Rattus norvegicus Ndufb3 (NADH dehydrogenase [ubiquinone] 1 beta subcomplex subunit 3) [A0A8I5Y9A4]

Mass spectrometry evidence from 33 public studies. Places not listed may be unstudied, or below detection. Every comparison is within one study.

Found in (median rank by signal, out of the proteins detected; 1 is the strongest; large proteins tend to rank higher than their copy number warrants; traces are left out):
  kidney tubules — #190 of 5900 (1 study)
  glomerulus — #290 of 6200 (1 study)
  cerebellar white matter — #370 of 4900 (1 study)
  left ventricle — #410 of 5400 (1 study)
  cerebellum molecular layer — #400 of 5100 (1 study)
  heart — #400 of 4500 (6 studies, 190 to 840)
  right ventricle — #520 of 5300 (1 study)
  kidney — #600 of 6200 (4 studies, 270 to 1200)
  atrial cardiomyocytes — #650 of 4400 (1 study)
  submandibular gland — #770 of 4700 (1 study)
  right atrium — #960 of 5700 (1 study)
  liver — #820 of 3900 (4 studies, 530 to 1700)
  frontal cortex — #910 of 4800 (1 study)
  heart left ventricle — #780 of 3300 (2 studies, 460 to 1100)
  hippocampus — #1100 of 6000 (4 studies, 490 to 2100)
  left atrium — #1100 of 5600 (1 study)
  INS-1E cells — #1700 of 10000 (1 study)
  bone marrow mesenchymal stromal cells — #1600 of 7300 (1 study)
  brain — #1200 of 3600 (4 studies, 310 to 1900)
  skeletal muscle — #1200 of 3400 (1 study)
  testis — #2000 of 4400 (2 studies, 1100 to 2800)
  trigeminal ganglion — #2100 of 4800 (1 study)
  neurointermediate lobe of pituitary — #4300 of 6800 (1 study)

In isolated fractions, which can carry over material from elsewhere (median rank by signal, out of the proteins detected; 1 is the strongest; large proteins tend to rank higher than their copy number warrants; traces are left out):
  right ventricle, mitochondria — #120 of 2500 (1 study)
  INS-1E cells, nucleus — #530 of 9300 (1 study)
  kidney, mitochondria — #160 of 810 (1 study)
  liver, microsomes — #1000 of 5400 (1 study)
  INS-1E cells, membranes — #1800 of 9300 (1 study)

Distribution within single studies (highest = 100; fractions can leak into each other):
  left ventricle 100, right ventricle 76, left atrium 25, right atrium 22
  kidney 100, skeletal muscle 72, testis 25, lung 14
  kidney 100, brain 73, liver 46, testis 18
  fractions of INS-1E cells: nucleus 100, whole 17, membranes 11

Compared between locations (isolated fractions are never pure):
  Rattus norvegicus; brain vs liver: 1.7-fold higher (n=3)
  femoral bone tissue of rats; defect callus with scaffold vs contralateral bone, diabetic rats, 21 days: 1.4-fold higher (n=4)
  Rattus norvegicus INS-1E cells; nucleus vs total lysate: 5.7-fold higher (n=3)
  Rattus norvegicus; kidney vs liver: 1.9-fold higher (n=3)
  Rattus norvegicus; tubules vs glomeruli, after ex vivo perifusion: 1.9-fold higher (n=3)
  heart tissue of rats; left atrium vs left ventricle: 4-fold lower (n=3)
  Rattus norvegicus; lung vs kidney: 7.8-fold lower (n=4)
  heart tissue of rats; right atrium vs right ventricle: 2.9-fold lower (n=3)
  Rattus norvegicus; testis vs kidney: 3.9-fold lower (n=4)
  Rattus norvegicus; testis vs liver: 2.3-fold lower (n=3)